# Proximity partners of N-terminally tagged Merkel cell polyomavirus truncated large T antigen in human HEK293 cells (rows 1–202 of 405)

Merkel cell polyomavirus-positive Merkel cell carcinomas express a truncated large T antigen (tLT) that keeps its N-terminal DnaJ domain and the LxCxE motif that binds the retinoblastoma protein (RB1), but lacks the helicase region. A 330-residue tLT was fused at its N-terminus to the promiscuous biotin ligase BirA* and expressed in HEK293 cells. Biotinylated neighbours were captured on streptavidin and compared with pull-downs from cells expressing BirA*-Flag alone.

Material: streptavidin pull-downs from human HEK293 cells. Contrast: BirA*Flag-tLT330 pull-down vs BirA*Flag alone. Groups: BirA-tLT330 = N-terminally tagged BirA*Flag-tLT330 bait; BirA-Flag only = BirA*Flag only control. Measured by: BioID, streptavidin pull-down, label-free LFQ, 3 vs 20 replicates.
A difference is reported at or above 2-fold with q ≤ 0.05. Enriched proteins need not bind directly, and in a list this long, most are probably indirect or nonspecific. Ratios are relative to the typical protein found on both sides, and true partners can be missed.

Of 2434 proteins compared, 405 were enriched.

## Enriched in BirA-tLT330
Gene	Protein	Fold	Same direction in
DUS2	tRNA-dihydrouridine(20) synthase [NAD(P)+]-like	420-fold	3/3
HSPA2	Heat shock-related 70 kDa protein 2	190-fold	3/3
MLF2	Myeloid leukemia factor 2	120-fold	3/3
HSPBP1	Hsp70-binding protein 1	110-fold	3/3
METTL16	RNA N(6)-adenosine-methyltransferase METTL16	73-fold	3/3
RB1	Retinoblastoma-associated protein	68-fold	3/3
BAG5	BAG family molecular chaperone regulator 5	66-fold	3/3
HMGN2	Non-histone chromosomal protein HMG-17	62-fold	3/3
ST13/ST13P5/ST13P4	Hsc70-interacting protein	47-fold	3/3
TAF4	Transcription initiation factor TFIID subunit 4	42-fold	3/3
STIP1	Stress-induced-phosphoprotein 1	35-fold	3/3
HSPA1B/HSPA1A	Heat shock 70 kDa protein 1B	32-fold	3/3
DYNLRB1/DYNLRB2	Dynein light chain roadblock-type 1	30-fold	3/3
HSPA8	Heat shock cognate 71 kDa protein	28-fold	3/3
BAG2	BAG family molecular chaperone regulator 2	23-fold	3/3
SIRT2	NAD-dependent protein deacetylase sirtuin-2	20-fold	3/3
TAF6	Transcription initiation factor TFIID subunit 6	19-fold	3/3
YEATS2	YEATS domain-containing protein 2	17-fold	3/3
SAMD1	Sterile alpha motif domain-containing protein 1	15-fold	3/3
NUDCD2	NudC domain-containing protein 2	14-fold	3/3
STUB1	E3 ubiquitin-protein ligase CHIP	13-fold	3/3
XRCC4	DNA repair protein XRCC4	12-fold	3/3
TCF20	Transcription factor 20	12-fold	3/3
VPS39	Vam6/Vps39-like protein	12-fold	3/3
NFRKB	Nuclear factor related to kappa-B-binding protein	12-fold	3/3
CSTF2	Cleavage stimulation factor subunit 2	11-fold	3/3
PPP4R2	Serine/threonine-protein phosphatase 4 regulatory subunit 2	11-fold	3/3
SPC25	Kinetochore protein Spc25	11-fold	3/3
DNAJC7	DnaJ homolog subfamily C member 7	11-fold	3/3
BAG3	BAG family molecular chaperone regulator 3	10-fold	3/3
H2AC6/H2AC25/H2AC4	Histone H2A type 1-C	10-fold	3/3
SMC6	Structural maintenance of chromosomes protein 6	10-fold	3/3
CSTF2T	Cleavage stimulation factor subunit 2 tau variant	9.8-fold	3/3
INTS9	Integrator complex subunit 9	8.9-fold	3/3
CIC	Protein capicua homolog	8.4-fold	3/3
MTFR1L	Mitochondrial fission regulator 1-like	8.2-fold	3/3
GSE1	Genetic suppressor element 1	8-fold	3/3
NUDCD3	NudC domain-containing protein 3	7.6-fold	3/3
SIRT1	NAD-dependent protein deacetylase sirtuin-1	7.4-fold	3/3
LIN54	Protein lin-54 homolog	7.3-fold	3/3
CENPK	Centromere protein K	7.3-fold	3/3
TAF1/TAF1L	Transcription initiation factor TFIID subunit 1	7.2-fold	3/3
SLC2A1	Solute carrier family 2, facilitated glucose transporter member 1	7.2-fold	3/3
H1-2	Histone H1.2	7.2-fold	3/3
EP400	E1A-binding protein p400	7.1-fold	3/3
SUPT6H	Transcription elongation factor SPT6	6.9-fold	3/3
HSPA4	Heat shock 70 kDa protein 4	6.4-fold	3/3
PRCC	Proline-rich protein PRCC	6.1-fold	3/3
LSM3	U6 snRNA-associated Sm-like protein LSm3	6.1-fold	3/3
NR2F2	COUP transcription factor 2	6-fold	3/3
TRAPPC3	Trafficking protein particle complex subunit 3	6-fold	3/3
BAP1	Ubiquitin carboxyl-terminal hydrolase BAP1	5.9-fold	3/3
WBP11	WW domain-binding protein 11	5.9-fold	3/3
PSMA7/PSMA8	Proteasome subunit alpha type-7	5.9-fold	3/3
CACTIN	Splicing factor Cactin	5.7-fold	3/3
SUGP1	SURP and G-patch domain-containing protein 1	5.7-fold	3/3
MGA	MAX gene-associated protein	5.5-fold	3/3
E2F3	Transcription factor E2F3	5.5-fold	3/3
SBNO1	Protein strawberry notch homolog 1	5.4-fold	3/3
GTF2F1	General transcription factor IIF subunit 1	5.4-fold	3/3
CUX1	Homeobox protein cut-like 1	5.3-fold	3/3
HSPA4L	Heat shock 70 kDa protein 4L	5.2-fold	3/3
NCOR1	Nuclear receptor corepressor 1	5.2-fold	3/3
RAVER1	Ribonucleoprotein PTB-binding 1	5.2-fold	3/3
CENPH	Centromere protein H	5.1-fold	3/3
UBQLN2	Ubiquilin-2	5.1-fold	3/3
MBD2	Methyl-CpG-binding domain protein 2	5.1-fold	3/3
CHD8	Chromodomain-helicase-DNA-binding protein 8	5-fold	3/3
PRPF40A	Pre-mRNA-processing factor 40 homolog A	5-fold	3/3
SRP9	Signal recognition particle 9 kDa protein	5-fold	2/2
DPH2	2-(3-amino-3-carboxypropyl)histidine synthase subunit 2	4.9-fold	3/3
DGCR8	Microprocessor complex subunit DGCR8	4.9-fold	3/3
RTF1	RNA polymerase-associated protein RTF1 homolog	4.8-fold	3/3
PAF1	RNA polymerase II-associated factor 1 homolog	4.8-fold	3/3
PHC1	Polyhomeotic-like protein 1	4.7-fold	3/3
ESS2	Splicing factor ESS-2 homolog	4.7-fold	3/3
RBM3	RNA-binding protein 3	4.7-fold	3/3
PHF21A	PHD finger protein 21A	4.7-fold	3/3
EMSY	BRCA2-interacting transcriptional repressor EMSY	4.6-fold	3/3
PPP4R3A	Serine/threonine-protein phosphatase 4 regulatory subunit 3A	4.6-fold	3/3
SRSF11	Serine/arginine-rich splicing factor 11	4.6-fold	3/3
CCAR2	Cell cycle and apoptosis regulator protein 2	4.5-fold	3/3
SF3B4	Splicing factor 3B subunit 4	4.5-fold	3/3
SPEN	Msx2-interacting protein	4.5-fold	3/3
CCNT1	Cyclin-T1	4.5-fold	3/3
SLU7	Pre-mRNA-splicing factor SLU7	4.4-fold	3/3
NCOA2	Nuclear receptor coactivator 2	4.4-fold	3/3
ARID3B	AT-rich interactive domain-containing protein 3B	4.4-fold	3/3
SIN3B	Paired amphipathic helix protein Sin3b	4.4-fold	3/3
BCOR	BCL-6 corepressor	4.4-fold	3/3
CIP2A	Protein CIP2A	4.4-fold	3/3
SETD1A	Histone-lysine N-methyltransferase SETD1A	4.4-fold	3/3
NCBP3	Nuclear cap-binding protein subunit 3	4.4-fold	3/3
FOXK2	Forkhead box protein K2	4.3-fold	3/3
NCOR2	Nuclear receptor corepressor 2	4.3-fold	3/3
NSD3	Histone-lysine N-methyltransferase NSD3	4.3-fold	3/3
SRCAP	Helicase SRCAP	4.3-fold	3/3
GTF2F2	General transcription factor IIF subunit 2	4.2-fold	3/3
QKI	KH domain-containing RNA-binding protein QKI	4.2-fold	3/3
ELF1	ETS-related transcription factor Elf-1	4.2-fold	3/3
RBBP6	E3 ubiquitin-protein ligase RBBP6	4.2-fold	3/3
ZNF318	Zinc finger protein 318	4.1-fold	3/3
TRIM33	E3 ubiquitin-protein ligase TRIM33	4.1-fold	3/3
ZNF281	Zinc finger protein 281	4.1-fold	3/3
NSD1	Histone-lysine N-methyltransferase, H3 lysine-36 specific	4.1-fold	3/3
PPP4C	Serine/threonine-protein phosphatase 4 catalytic subunit	4.1-fold	3/3
CD2BP2	CD2 antigen cytoplasmic tail-binding protein 2	4.1-fold	3/3
PQBP1	Polyglutamine-binding protein 1	4.1-fold	3/3
NACC1	Nucleus accumbens-associated protein 1	4.1-fold	3/3
GATAD2A	Transcriptional repressor p66-alpha	4-fold	3/3
SMAP	Small acidic protein	4-fold	3/3
SNW1	SNW domain-containing protein 1	4-fold	3/3
ZMYM2	Zinc finger MYM-type protein 2	4-fold	3/3
VPS72	Vacuolar protein sorting-associated protein 72 homolog	4-fold	3/3
MDC1	Mediator of DNA damage checkpoint protein 1	4-fold	3/3
HCFC1	Host cell factor 1	4-fold	3/3
OTUD5	OTU domain-containing protein 5	4-fold	3/3
CLTC	Clathrin heavy chain 1	4-fold	3/3
CFAP298	Cilia- and flagella-associated protein 298	3.9-fold	3/3
RFX1	MHC class II regulatory factor RFX1	3.9-fold	3/3
THOC1	THO complex subunit 1	3.9-fold	3/3
FLYWCH2	FLYWCH family member 2	3.9-fold	3/3
KDM3A	Lysine-specific demethylase 3A	3.9-fold	3/3
GPATCH8	G patch domain-containing protein 8	3.9-fold	3/3
TP53BP1	TP53-binding protein 1	3.9-fold	3/3
ZCCHC8	Zinc finger CCHC domain-containing protein 8	3.9-fold	3/3
ZBTB21	Zinc finger and BTB domain-containing protein 21	3.9-fold	3/3
RBM10	RNA-binding protein 10	3.9-fold	3/3
HEXIM1	Protein HEXIM1	3.9-fold	3/3
CDC37	Hsp90 co-chaperone Cdc37	3.9-fold	3/3
PRPF4	U4/U6 small nuclear ribonucleoprotein Prp4	3.9-fold	3/3
GATAD2B	Transcriptional repressor p66-beta	3.8-fold	3/3
ZC3H18	Zinc finger CCCH domain-containing protein 18	3.8-fold	3/3
KMT2A	Histone-lysine N-methyltransferase 2A	3.8-fold	3/3
TFIP11	Tuftelin-interacting protein 11	3.8-fold	3/3
RNF20	E3 ubiquitin-protein ligase BRE1A	3.8-fold	3/3
GATA4	Transcription factor GATA-4	3.8-fold	3/3
NCOA6	Nuclear receptor coactivator 6	3.8-fold	3/3
ADNP	Activity-dependent neuroprotector homeobox protein	3.8-fold	3/3
HSPH1	Heat shock protein 105 kDa	3.7-fold	3/3
NELFE	Negative elongation factor E	3.7-fold	3/3
ZNF687	Zinc finger protein 687	3.7-fold	3/3
SF3B6	Splicing factor 3B subunit 6	3.6-fold	3/3
RBM12	RNA-binding protein 12	3.6-fold	3/3
SF3A3	Splicing factor 3A subunit 3	3.6-fold	3/3
FIP1L1	Pre-mRNA 3'-end-processing factor FIP1	3.6-fold	3/3
KDM3B	Lysine-specific demethylase 3B	3.6-fold	3/3
PML	Protein PML	3.6-fold	3/3
SUGP2	SURP and G-patch domain-containing protein 2	3.6-fold	3/3
PPIL3	Peptidyl-prolyl cis-trans isomerase-like 3	3.5-fold	3/3
RPRD2	Regulation of nuclear pre-mRNA domain-containing protein 2	3.5-fold	3/3
TPR	Nucleoprotein TPR	3.5-fold	3/3
IRF2BP1	Interferon regulatory factor 2-binding protein 1	3.5-fold	3/3
ZMYND8	MYND-type zinc finger-containing chromatin reader ZMYND8	3.5-fold	3/3
CCAR1	Cell division cycle and apoptosis regulator protein 1	3.5-fold	3/3
CBX2	Chromobox protein homolog 2	3.5-fold	3/3
SKIC8	Superkiller complex protein 8	3.5-fold	2/2
CRNKL1	Crooked neck-like protein 1	3.5-fold	3/3
TAF7	Transcription initiation factor TFIID subunit 7	3.5-fold	3/3
SFSWAP	Splicing factor, suppressor of white-apricot homolog	3.5-fold	3/3
RAI1	Retinoic acid-induced protein 1	3.5-fold	3/3
RSRC2	Arginine/serine-rich coiled-coil protein 2	3.5-fold	3/3
FOXC1	Forkhead box protein C1	3.4-fold	3/3
SUPT4H1	Transcription elongation factor SPT4	3.4-fold	3/3
XAB2	Pre-mRNA-splicing factor SYF1	3.4-fold	3/3
BLM	RecQ-like DNA helicase BLM	3.4-fold	3/3
CDK9	Cyclin-dependent kinase 9	3.4-fold	3/3
MNAT1	CDK-activating kinase assembly factor MAT1	3.4-fold	3/3
MTA1	Metastasis-associated protein MTA1	3.4-fold	3/3
RCOR1	REST corepressor 1	3.4-fold	3/3
RREB1	Ras-responsive element-binding protein 1	3.4-fold	2/2
BCAS2	Pre-mRNA-splicing factor SPF27	3.4-fold	3/3
DUSP3	Dual specificity protein phosphatase 3	3.4-fold	3/3
ZNF609	Zinc finger protein 609	3.4-fold	3/3
POGZ	Pogo transposable element with ZNF domain	3.4-fold	3/3
CDKN2AIP	CDKN2A-interacting protein	3.4-fold	3/3
CBX8	Chromobox protein homolog 8	3.4-fold	3/3
ZC3H14	Zinc finger CCCH domain-containing protein 14	3.3-fold	3/3
LENG8	Leukocyte receptor cluster member 8	3.3-fold	3/3
PSME3IP1	PSME3-interacting protein	3.3-fold	3/3
INTS12	Integrator complex subunit 12	3.3-fold	3/3
LIN9	Protein lin-9 homolog	3.3-fold	3/3
PPP1R10	Serine/threonine-protein phosphatase 1 regulatory subunit 10	3.3-fold	3/3
NELFA	Negative elongation factor A	3.3-fold	3/3
BPTF	Nucleosome-remodeling factor subunit BPTF	3.3-fold	3/3
MASTL	Serine/threonine-protein kinase greatwall	3.3-fold	3/3
DIDO1	Death-inducer obliterator 1	3.2-fold	3/3
KIF4A	Chromosome-associated kinesin KIF4A	3.2-fold	3/3
PRPF3	U4/U6 small nuclear ribonucleoprotein Prp3	3.2-fold	3/3
PPP5C	Serine/threonine-protein phosphatase 5	3.2-fold	3/3
MORC2	ATPase MORC2	3.2-fold	3/3
TOPBP1	DNA topoisomerase 2-binding protein 1	3.2-fold	3/3
RAMAC	RNA guanine-N7 methyltransferase activating subunit	3.2-fold	3/3
POU2F1	POU domain, class 2, transcription factor 1	3.2-fold	3/3
SART1	U4/U6.U5 tri-snRNP-associated protein 1	3.2-fold	3/3
ARID1A	AT-rich interactive domain-containing protein 1A	3.2-fold	3/3
SART3	Spliceosome associated factor 3, U4/U6 recycling protein	3.2-fold	3/3
CDK12	Cyclin-dependent kinase 12	3.2-fold	3/3
KDM1A	Lysine-specific histone demethylase 1A	3.2-fold	3/3
IK	Protein Red	3.2-fold	3/3
SF3B2	Splicing factor 3B subunit 2	3.1-fold	3/3
SP2	Transcription factor Sp2	3.1-fold	3/3

RB1 and an extensive Hsp70/Hsc70 chaperone network (HSPA8, HSPA1A/B, STIP1, BAG2, STUB1, HSPBP1) are strongly enriched, in line with the LxCxE motif and DnaJ domain of large T. The DNA repair factor XRCC4 and TFIID subunits TAF4 and TAF6 are also enriched. HSPA2 shares most peptides with other Hsp70 family members, so its assignment may be ambiguous.